Title: Itga1 – Integrin alpha-1, Rattus norvegicus [P18614]

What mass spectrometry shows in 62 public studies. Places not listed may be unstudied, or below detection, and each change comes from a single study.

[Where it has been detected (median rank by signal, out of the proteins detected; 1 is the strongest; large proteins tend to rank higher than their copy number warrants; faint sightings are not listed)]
* cultured neuronal cells [no. 330 of 6300 (1 study)]
* lung [no. 430 of 5100 (3 studies, 390 to 480)]
* cardiomyocyte-neuron co-culture [no. 330 of 2500 (1 study)]
* biotube graft [no. 330 of 1600 (1 study)]
* glomerulus [no. 770 of 6200 (1 study)]
* cardiac fibroblasts [no. 570 of 2800 (1 study)]
* Sertoli cells [no. 780 of 4400 (1 study)]
* cardiomyocytes [no. 740 of 4000 (3 studies, 510 to 1300)]
* colon [no. 510 of 1800 (1 study)]
* spleen [no. 620 of 2600 (1 study)]
* neurointermediate lobe of pituitary [no. 1300 of 7400 (2 studies, 1100 to 1400)]
* kidney [no. 1100 of 4000 (6 studies, 870 to 1300)]
* kidney tubules [no. 1400 of 5900 (1 study)]
* bone marrow mesenchymal stromal cells [no. 1600 of 7300 (1 study)]
* astrocytes [no. 930 of 2200 (2 studies, 320 to 1500)]
* right ventricle [no. 1400 of 5300 (1 study)]
* heart [no. 1300 of 4100 (8 studies, middle half 960 to 1500)]
* heart left ventricle [no. 1200 of 3400 (3 studies, 860 to 1700)]
* right atrium [no. 1600 of 5700 (1 study)]
* left ventricle [no. 1600 of 5400 (1 study)]
* left atrium [no. 1600 of 5600 (1 study)]
* liver [no. 1300 of 3300 (12 studies, middle half 1200 to 1600)]
* prostate [no. 1400 of 3900 (1 study)]
* submandibular gland [no. 1600 of 4700 (1 study)]
* heart ventricle [no. 1300 of 2100 (1 study)]
* atrial cardiomyocytes [no. 1800 of 4400 (1 study)]
* skeletal muscle [no. 1600 of 3400 (1 study)]
* cochlea [no. 1300 of 2000 (1 study)]
* PC12 cells [no. 2000 of 3600 (1 study)]
* lateral septum [no. 2000 of 3800 (1 study)]
* frontal cortex [no. 3100 of 4800 (1 study)]
* spinal cord [no. 3800 of 6600 (3 studies, 1800 to 5000)]
* testis [no. 3800 of 5600 (1 study)]
* hippocampus [no. 5200 of 8500 (2 studies, 5100 to 5300)]

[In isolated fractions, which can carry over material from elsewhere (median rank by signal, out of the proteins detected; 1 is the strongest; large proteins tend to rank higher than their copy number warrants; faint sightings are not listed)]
* PC12 cells, culture medium [no. 140 of 1600 (2 studies, 120 to 160)]
* cultured neuronal cells, culture medium [no. 200 of 2900 (1 study)]
* spleen, extracellular matrix extract [no. 96 of 480 (1 study)]
* L6 myoblasts, membranes [no. 350 of 6200 (1 study)]
* cardiomyocytes, membranes and myofilaments [no. 210 of 1500 (1 study)]
* right ventricle, mitochondria [no. 730 of 2500 (1 study)]

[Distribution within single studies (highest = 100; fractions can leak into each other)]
* lung 100, spleen 55, kidney 38, liver 21, down to brain 5
* lung 100, kidney 43, skeletal muscle 19, testis 6
* microvascular fragment spheroids 100, angiotumoroids 20

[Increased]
* angiotumoroid (tumor cells plus microvascular fragments) vs tumor cell spheroid, in angiotumoroids of primary rat breast tumor cells co-cultured with adipose-derived microvascular fragments in low-attachment culture vs spheroids of primary rat breast tumor cells grown in low-attachment culture: quantified only in Angiotumoroid (n=4)
* Tbx18 transduction vs GFP transduction, in neonatal rat ventricular myocytes in culture: 1.3× (n=5)
* VAMP7 knockout vs wild type, in secreted proteins in the culture medium of rat PC12 cells: 3.7× (n=3)

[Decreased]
* angiotumoroid (tumor cells plus microvascular fragments) vs microvascular fragment spheroid, in angiotumoroids of primary rat breast tumor cells co-cultured with adipose-derived microvascular fragments in low-attachment culture vs spheroids of rat adipose-derived microvascular fragments grown in low-attachment culture: 4.9× (n=4)
* 1 day of differentiation vs undifferentiated myoblasts, in membrane-enriched fraction of rat L6 myoblast cell line differentiated into myotubes: 1.3× (n=3)
* 3 days of differentiation vs undifferentiated myoblasts, in membrane-enriched fraction of rat L6 myoblast cell line differentiated into myotubes: 2.4× (n=3)
* 7-day myotubes vs undifferentiated myoblasts, in membrane-enriched fraction of rat L6 myoblast cell line differentiated into myotubes: 3.6× (n=3)
* pork protein diet vs casein diet, in liver of male Sprague-Dawley rats: 2× (n=10)

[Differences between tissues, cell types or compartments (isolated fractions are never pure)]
* C6 glioma cells vs astrocytes, in Rattus norvegicus: 1.5× lower (n=11)
* cardiac fibroblasts vs cardiomyocytes, in Rattus norvegicus: 3.4× higher (n=3)
* defect callus with scaffold vs contralateral bone, diabetic rats, 21 days, in femoral bone tissue of rats: 1.6× lower (n=4)
* kidney vs lung, in Rattus norvegicus: 2.4× lower (n=8, technical repeats)
* tubules vs glomeruli, after ex vivo perifusion, in Rattus norvegicus: 2.6× lower (n=3)
* liver vs brain, in Rattus norvegicus: 4.1× higher (n=8, technical repeats)
* lung vs kidney, in Rattus norvegicus: 2.2× higher (n=4)
* leg muscle vs kidney, in Rattus norvegicus: 2× lower (n=4)
* testis vs liver, both fresh frozen, in Rattus norvegicus: 2.7× lower (n=4)
* testis vs kidney, in Rattus norvegicus: 6.8× lower (n=4)